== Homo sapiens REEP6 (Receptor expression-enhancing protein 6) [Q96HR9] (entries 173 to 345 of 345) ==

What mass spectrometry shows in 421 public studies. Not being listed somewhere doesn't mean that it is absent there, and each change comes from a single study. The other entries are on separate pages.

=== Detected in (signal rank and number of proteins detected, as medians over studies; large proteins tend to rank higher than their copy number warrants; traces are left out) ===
• NB1 cells; rank 4800 of 8300 (2 studies, 4400 to 5200)
• EGI-1 cells; rank 4000 of 5800 (1 study)
• ovarian clear cell carcinoma cells; rank 4100 of 6100 (1 study)
• 293T cells; rank 4600 of 7600 (1 study)
• kidney tubulointerstitium; rank 4400 of 6800 (1 study)
• N/TERT-1 keratinocytes; rank 4400 of 6900 (1 study)
• 293T cells (Homo sapiens with Severe acute respiratory syndrome coronavirus 2); rank 4600 of 7600 (1 study)
• cerebral organoids; rank 4600 of 7500 (3 studies, 1700 to 4800)
• A549 cells; rank 4700 of 7800 (8 studies, middle half 3900 to 5300)
• MDA-MB-468 cells; rank 4400 of 6700 (1 study)
• hepatic stellate cells; rank 4300 of 6400 (1 study)
• IMR-90 cells; rank 5100 of 8800 (1 study)
• OPM-2 cells; rank 5000 of 8100 (1 study)
• iPSC-derived neuronal cells; rank 4900 of 7600 (1 study)
• valve interstitial cells; rank 4900 of 7600 (1 study)
• embryonic stem cells; rank 4900 of 7200 (1 study)
• QBI-293 cells; rank 4800 of 7000 (1 study)
• T-REx-293 cells; rank 5500 of 8900 (1 study)
• microglia; rank 5000 of 7200 (1 study)
• prefrontal cortex; rank 5500 of 8500 (1 study)
• iPSC-derived neural cells; rank 5500 of 8300 (1 study)
• SK-MEL-147 cells; rank 5400 of 8000 (1 study)
• HEK293 cells; rank 5400 of 7700 (7 studies, 2400 to 6300)
• medulloblastoma; rank 5600 of 8200 (1 study)
• medulloblastoma tumor; rank 5600 of 8300 (1 study)
• lymphoma cell lines; rank 6000 of 9100 (1 study)
• SNU-C5 cells (Homo sapiens with Escherichia coli); rank 6100 of 9100 (1 study)
• D283 Med cells; rank 6300 of 9600 (1 study)
• iPSC-derived macrophages; rank 6200 of 9100 (1 study)
• lentoid bodies; rank 6100 of 8700 (1 study)
• colorectal tumor; rank 6600 of 10000 (1 study)

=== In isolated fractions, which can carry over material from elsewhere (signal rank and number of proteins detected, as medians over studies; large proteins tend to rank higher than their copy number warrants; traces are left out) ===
• liver, microsomes; rank 150 of 3800 (1 study)
• retina, RIPA buffer extract; rank 290 of 4600 (1 study)
• liver, low-speed pellet; rank 310 of 3600 (1 study)
• liver, RIPA-soluble fraction; rank 310 of 2200 (1 study)
• SK-N-AS cells, plasma membrane; rank 500 of 4400 (1 study)
• primary hepatocytes, culture medium; rank 230 of 870 (1 study)
• HEK293T cells, REEP5-positive ER membrane vesicles; rank 610 of 3700 (1 study)
• NB-EBC1 cells, plasma membrane; rank 770 of 5000 (1 study)
• HEK293T cells, SEC61b-positive ER membrane vesicles; rank 450 of 1700 (1 study)
• Caco-2 cells, membranes; rank 570 of 2600 (1 study)
• SK-N-BE(2)-C cells, plasma membrane; rank 790 of 4900 (1 study)
• LNCaP cells, extracellular vesicles; rank 700 of 3800 (1 study)
• NLF cells, plasma membrane; rank 800 of 4300 (1 study)
• hippocampus, lysis buffer extract; rank 890 of 4300 (1 study)
• K562 cells, mitochondria insoluble fraction; rank 750 of 2700 (1 study)
• HCT116 cells, nucleus; rank 1100 of 4700 (1 study)
• neuroblastoma xenograft, plasma membrane; rank 1100 of 4000 (1 study)

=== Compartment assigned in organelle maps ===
• endoplasmic reticulum; U2OS cells, liver, HEK293 cells, THP-1 cells, iNeurons

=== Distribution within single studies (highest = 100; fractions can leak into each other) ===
• HCC1419 cells 100, T47D cells 100, MCF7 cells 47, MDA-MB-157 cells 40, down to SUM149PT cells 28
• MDA-MB-453 cells 100, HCC1937 cells 20, HCC1599 cells 17, MDA-MB-231 cells 17, down to BT-549 cells 10
• hepatocytes 100, Kupffer cells 2, hepatic stellate cells 1, liver sinusoidal endothelial cells 1
• HT-29 cells 100, induced pluripotent stem cells 28, RKO cells 10
• BT-20 cells 100, MCF7 cells 23, HCC1937 cells 13, T47D cells 5, down to MDA-MB-415 cells 2
• MM1 cells 100, HEL92.1.7 cells 91, MOLM-13 cells 83, OCI-AML5 cells 79, down to RS4;11 cells 6
• KYSE-270 cells 100, COR-L24 cells 34, SU.86.86 cells 25, TT cells 4
• Caco-2 cells membranes 100, SK-BR-3 cells membranes 9, PNT2 cells membranes 4
• adipocytes 100, white adipose tissue 45, stromal vascular fraction 26
• HuH-6 cells 100, Huh7 cells 64, PLC/PRF/5 cells 61, HepG2 cells 52, down to HLE cells 3
• K562 cells 100, MCF7 cells 77, NCI-H1975 cells 19, A431 cells 18, down to SK-MEL-147 cells 4
• Huh-6 cells 100, Huh7 cells 64, PLC/PRF/5 cells 61, HepG2 cells 51, down to HLE cells 3
• CaOV3 cells 100, IGROV1 cells 46, A2780 cells 42, SK-OV-3 cells 37, down to OVSAHO cells 35
• K562 cells 100, NOMO-1 cells 14, MOLM-16 cells 9
• fractions of HEK293T cells: REEP5-positive ER membrane vesicles 100, microsomes 5, whole 3
• fractions of HEK293T cells: SEC61b-positive ER membrane vesicles 100, microsomes 14, whole 7
• fractions of MDA-MB-231 cells: large extracellular vesicles 100, small extracellular vesicles 24, blebbisomes 13, motile vesicles 9

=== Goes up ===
• human 22Rv1 prostate cancer cells vs human RWPE-1 benign prostate epithelial cells | 22Rv1 prostate cancer cells vs benign RWPE-1 cells, both in MEM | quantified only in 22Rv1 (n=3)
• human A431 epidermoid carcinoma cells | gefitinib (48 h) vs untreated, both with control siRNA | 1.4x (n=3)
• human A431 epidermoid carcinoma cells | gefitinib (48 h) vs untreated, both with BCL6 siRNA | 1.4x (n=3)
• human A673 Ewing sarcoma cells | 3D culture vs 2D adherent culture, control shGFP cells | 1.3x (n=3)
• surgically resected breast tissue from patients with triple-negative breast cancer | triple-negative breast tumor vs matched adjacent non-tumor tissue | 2.4x (n=9)
• cultured human cells (FamC set) | Torin plus ATR inhibitor vs Torin alone | 1.4x (n=4)
• human neural stem cells differentiated in culture for 14 days vs human neural stem cells in culture | 14 days of differentiation (PBS) vs undifferentiated | 1.6x (n=3)
• adipocytes differentiated in culture from stromal vascular fraction cells of human subcutaneous adipose tissue | rosiglitazone vs solvent control | 5.3x (n=7)
• embryoid bodies differentiated from human hi12 iPSCs vs human hi12 induced pluripotent stem cells | embryoid bodies vs iPSCs | 2.2x (n=3)
• patient-derived GNS166 glioma stem cells cultured as adherent neural stem cell cultures | 5 µM FRB44 vs untreated | 4.2x (n=4)
• patient-derived GNS166 glioma stem cells cultured as adherent neural stem cell cultures | 5 µM FRB56 vs untreated | 5.5x (n=4)
• human HEK293 wild-type cells | hypoxia (1% O2, 1 week) vs normoxia (21% O2) | 2.2x (n=3)
• mitoplasts from human HEK293 cells | ATPAF1, ATPAF2 and FMC1 triple knockout vs wild type | 1.7x (n=2)
• CD34-positive hematopoietic stem cells from mobilized peripheral blood of healthy donors, expanded in vitro | 14 days on 3D PDMS scaffolds vs day 0 | 2.5x (n=4)
• human HFF-1 foreskin fibroblasts | HCMV infection (72 h) vs mock, in ZAP knockout cells | 2.2x (n=4)
• human imBMEP-A immortalized bone marrow erythroid progenitor cells | day 7 vs day 0 of differentiation | 2x (n=8)
• NP-40-soluble fraction of human IMR90 lung fibroblasts | replicative senescent vs proliferative, both ATP-supplemented | 1.6x (n=4)
• proliferative early-passage human IMR90 lung fibroblasts | hydrogen peroxide (2 h, lysed 24 h later) vs untreated | 1.8x (n=3)
• induced hepatocytes differentiated from human iPSCs in culture vs human induced pluripotent stem cells | induced hepatocytes vs iPSCs, both control | 26x (n=5)
• human iPSC-derived cells carrying doxycycline-inducible NGN2, cultured feeder-free | day 7 of neuronal induction vs undifferentiated iPSCs | 8.6x (n=3)
• human iPSC-derived cells carrying doxycycline-inducible NGN2, cultured feeder-free | day 14 of neuronal induction vs undifferentiated iPSCs | 6.5x (n=3)
• human induced pluripotent stem cells 201B7 vs human dermal fibroblasts HDF1388 in culture | iPSC 201B7 vs parental dermal fibroblasts | quantified only in iPSC (n=3)
• human Ff-I01 iPSCs differentiated into hepatocyte-like cells in 2D culture | day 4 of differentiation vs day 0 iPSCs | 3.7x (n=2)
• human Ff-I01 iPSCs differentiated into hepatocyte-like cells in 2D culture | day 7 of differentiation vs day 0 iPSCs | 5x (n=3)
• human Ff-I01 iPSCs differentiated into hepatocyte-like cells in 2D culture | day 9 of differentiation vs day 0 iPSCs | 6x (n=3)
• human Ff-I01 iPSCs differentiated into hepatocyte-like cells in 2D culture | day 11 of differentiation vs day 0 iPSCs | 13x (n=3); this study has 3 more such comparisons
• human jejunal enteroids derived from adult stem cells | basal-out suspension culture vs Matrigel culture, both in differentiation medium for 6 days | 3.5x (n=4)
• human jejunal enteroids derived from adult stem cells | apical-out suspension culture vs Matrigel culture, both in differentiation medium for 6 days | 8.7x (n=4)
• human K562 cells stably transduced with a lentiviral vector | LIN28A overexpression vs empty vector | 1.3x (n=3)
• immortalized human KM155C25 skeletal muscle satellite cells | differentiation day 1 (24 h) vs proliferating myoblasts (day -1) | 1.5x (n=3)
• immortalized human KM155C25 skeletal muscle satellite cells | differentiation day 2 (48 h) vs proliferating myoblasts (day -1) | 2.5x (n=3)
• immortalized human KM155C25 skeletal muscle satellite cells | differentiation day 3 (72 h) vs proliferating myoblasts (day -1) | 2.6x (n=3)
• immortalized human KM155C25 skeletal muscle satellite cells | differentiation day 4 (96 h) vs proliferating myoblasts (day -1) | 2.6x (n=3)
• fresh-frozen tumour tissue from patients with liver or bile duct cancers | hepatocellular carcinoma vs intrahepatic cholangiocarcinoma on normal liver | 5.7x (n=6)
• human LNCaP prostate cancer cells grown as 3D organoids in matrix | apalutamide-resistant vs parental | 3.6x (n=4)
• human LNCaP prostate cancer cells vs human RWPE-1 benign prostate epithelial cells | LNCaP prostate cancer cells vs benign RWPE-1 cells, both in MEM | quantified only in LNCaP (n=3)
• human LUHMES cells differentiated towards neurons in culture | day 15 of differentiation vs day 0, wild type | quantified only in WT day 15 (n=3)
• human MCF-7 breast cancer cells FACS-sorted from 3D spheroids | co-culture with neural progenitor cells vs spheroids alone | 1.6x (n=4)
• human MDA-MB-231 breast cancer cells | CD44 siRNA knockdown vs control | 2x (n=3)
• human MDA-MB-231 breast cancer cells | palbociclib (7 days) vs DMSO, in serum-containing medium | 1.5x (n=2)
• human MDA-MB-231 breast cancer cells | palbociclib (7 days) vs DMSO, serum-free medium for the last 24 h | 1.7x (n=3)
• WHO grade I meningioma tumour tissue from patients | formalin-fixed paraffin-embedded vs fresh frozen preservation | 4x (n=8)
• extracellular vesicles secreted by human MOLM-14 acute myeloid leukemia cells | 100 nM crenolanib vs DMSO control | 1.4x (n=3)
• extracellular vesicles secreted by human MOLM-14 acute myeloid leukemia cells | 10 nM crenolanib plus 50 nM HPI-1 vs DMSO control | 1.5x (n=3)
• human NB1 neuroblastoma cells | ALKAL2 with lorlatinib vs ALKAL2 alone, 24 h | 1.5x (n=2)
• human OMM2.5 uveal melanoma cells expressing Cas9 with a doxycycline-inducible CDS2 sgRNA | doxycycline-induced CDS2 knockout vs DMSO vehicle | 1.4x (n=3)
• human epithelial ovarian cancer cells | re-adherent cells vs spheroids | 1.3x (n=3)
• human PANC-1 pancreatic cancer cells | RMC-7977 (168 h) vs DMSO | 2.2x (n=3)
• human pancreatic ductal adenocarcinoma cells | sotorasib (5 days) vs DMSO | 1.5x (n=3)
• pancreatic cells differentiated in vitro from human embryonic stem cell line HUES8 | day 59 duct-like organoids vs day 13 pancreatic progenitors | 1.8x (n=3)
• human PC3 prostate cancer cells vs human RWPE-1 benign prostate epithelial cells | PC3 prostate cancer cells vs benign RWPE-1 cells, both in MEM | quantified only in PC3 (n=3)
• human ReNcell neural stem cells differentiated into neurons | day 3 vs day 0 of neuronal induction, 2D culture | 2.3x (n=2)
• human ReNcell neural stem cells differentiated into neurons | day 8 vs day 0 of neuronal induction, 2D culture | 3.3x (n=2)
• human ReNcell neural stem cells differentiated into neurons | day 18 vs day 0 of neuronal induction, 2D culture | 4.6x (n=2)
• human SEM B-cell acute lymphoblastic leukemia cells carrying an auxin-inducible degron on CTCF | CTCF degradation by IAA (48 h) vs untreated | 1.4x (n=3)
• in vitro differentiated human SGBS adipocytes | rosiglitazone vs DMSO (8 days) | 2.3x (n=3)
• in vitro differentiated human SGBS adipocytes | 10 µM TBBPA vs DMSO (8 days) | 2x (n=4)
• in vitro differentiated human SGBS adipocytes | 10 µM TBBPS vs DMSO (8 days) | 4.2x (n=4)
• in vitro differentiated human SGBS adipocytes | 10 µM TCBPS vs DMSO (8 days) | 2.6x (n=4)
• human SH-SY5Y neuroblastoma cells | FT671 vs DMSO, undifferentiated | 1.6x (n=3)
• human SH-SY5Y neuroblastoma cells | differentiation for 10 days vs undifferentiated, wild type | 2.5x (n=3)
• human SK-MEL-2 melanoma cells | CDS2 knockout vs control sgRNA | 1.5x (n=4)
• human pluripotent stem cells differentiating into cerebral organoids | 4 days vs 0 min of differentiation | 1.7x (n=4)
• human SU-DHL-6 diffuse large B cell lymphoma cells | EZH2 inhibitor vs DMSO | 1.6x (n=4)
• human SU-DHL-6 diffuse large B cell lymphoma cells | DOT1L inhibitor plus EZH2 inhibitor vs DMSO | 1.7x (n=4)
• human SW620 colorectal adenocarcinoma cells vs human SW480 colorectal adenocarcinoma cells | SW620 vs SW480 cells | 1.3x (n=3)

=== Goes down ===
• human A673 Ewing sarcoma cells with doxycycline-inducible EWSR1-FLI1 shRNA | doxycycline-induced EWSR1-FLI1 knockdown vs untreated | 1.6x (n=3)
• extracellular vesicles isolated from human amniotic fluid | term vs second trimester gestation | 9.6x (n=6)
• human ASC/TERT1 adipose-derived mesenchymal stem cells carrying an empty vector | osteogenic induction for 14 days vs growth medium (day 0), mock control cells | 1.6x (n=3)
• human C3A hepatocellular carcinoma cells | 3D culture vs 2D culture | 2.2x (n=3)
• human Calu-3 lung adenocarcinoma cells | alpha variant SARS-CoV-2 (7 days) vs not infected | 1.5x (n=3)
• choroid plexus organoids grown from a human stem cell line | 1% O2 for 24 h then 24 h normoxia vs healthy normoxia | 2x (n=9)
• cultured human cells | FBL knockdown vs scrambled control, 48 h | 1.3x (n=3)
• cultured human cells | FBL knockdown vs scrambled control, 96 h | 1.4x (n=3)
• human HEK293T cells | chronic heat stress 39 °C for 1 day vs 37 °C, wild type | 2x (n=3)
• hepatic progenitor cells (day 9 of differentiation) derived from human embryonic stem cells | HNF4A DNA-binding domain deletion vs wild type, at day 9 | 7.7x (n=4)
• immature hepatocytes (day 16 of differentiation) derived from human embryonic stem cells | HNF4A DNA-binding domain deletion vs wild type, at day 16 | 8.2x (n=4)
• 3D spheroids of primary human hepatocytes | two weeks vs one week in culture, untreated | 1.5x (n=3)
• human HT-29 colorectal adenocarcinoma cells | 25 µM mitragynine (24 h) vs DMSO vehicle | 1.6x (n=5)
• human HT-29 colorectal adenocarcinoma cells | 50 µM mitragynine (24 h) vs DMSO vehicle | 1.6x (n=5)
• liver tissue from patients with hepatocellular carcinoma | hepatocellular carcinoma tumor vs adjacent non-tumor tissue | 3.1x (n=124)
• liver tissue of hepatocellular carcinoma patients | hepatocellular carcinoma tumor vs matched adjacent non-tumor tissue | 2.2x (n=8)
• formalin-fixed paraffin-embedded liver tissue from patients with hepatocellular carcinoma | lymphocyte-rich hepatocellular carcinoma vs adjacent normal tissue | 3.1x (n=13)
• RIPA-soluble protein fraction of human liver tissue | severe alcohol-related hepatitis vs healthy liver | 2.1x (n=11)
• membrane proteins from human lung adenocarcinoma cell lines | CL1-5 cell line vs CL1-0 cell line | 4.6x (n=3)
• early-stage non-small cell lung cancer tumours | squamous cell carcinoma vs adenocarcinoma | 1.6x (n=32)
• early-stage non-small cell lung cancer tumours | large cell neuroendocrine carcinoma vs adenocarcinoma | 1.6x (n=10)
• formalin-fixed paraffin-embedded pancreas tissue from people | pancreatoblastoma vs normal | 2.9x (n=9)
• laser-microdissected cells from formalin-fixed prostate tissue of a patient with signet ring cell carcinoma | signet ring carcinoma cells vs non-cancerous epithelial cells | 2.9x (n=3)
• human SH-SY5Y neuroblastoma cells | retinoic acid (7 days) vs vehicle | quantified only in vehicle 7 d (n=3)
• human SH-SY5Y neuroblastoma cells | differentiated vs undifferentiated, wild type | 1.6x (n=3)
• human naive pluripotent stem cells differentiated in 2D culture toward trophectoderm | 2% DMSO vs N2B27 medium without DMSO | 1.6x
• human VL-17A cells (HepG2 derivative overexpressing alcohol dehydrogenase and CYP2E1) | 100 mM ethanol for 48 h vs untreated | 1.5x (n=5)

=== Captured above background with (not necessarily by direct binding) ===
• neutravidin pull-downs of clicked probe-labeled proteins from human epithelial cancer cells | x-alk-IAA probe with UV vs without UV | 5.8x (n=4)
• immunoprecipitates from DSP-crosslinked human HCT116 cells | anti-Protrudin immunoprecipitation vs no-antibody control | quantified only in Protrudin IP (n=3)
• BioID proximity-labelled proteins from human T-REx HEK293 cells | NS4A BioID vs negative control | 17x (n=4)

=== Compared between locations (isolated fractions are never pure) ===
• Homo sapiens | primary adipocytes vs stromal vascular fraction | 3.4x higher (n=7)
• Homo sapiens | cancer-associated fibroblasts vs cancer cell lines | 5.1x lower (n=3)
• Homo sapiens | HCT116 vs HCT15 cells, both with BSA vehicle | 2.1x higher (n=6)
• human HEK293T cells expressing cleavable epitope-tagged SEC61b | microsomes vs cell lysate | 1.7x higher (n=3)
• Homo sapiens | hepatic stellate cells vs hepatocytes | 97x lower (n=3)
• Homo sapiens | HepG2 cells vs PH5CH hepatocytes | 7.7x higher (n=3)
• Homo sapiens | HT-29 cells vs iPSCs | 3.5x higher (n=3)
• Homo sapiens | liver sinusoidal endothelial cells vs hepatocytes | 2800x lower (n=3)
• Homo sapiens | islets vs exocrine tissue, non-pregnant | 2.8x lower (n=6)
• Homo sapiens | PC3 vs 22RV1 cells, both vehicle controls in full medium | 2.3x higher (n=2)
• Homo sapiens | whole adipose tissue vs stromal vascular fraction | 1.7x higher (n=7)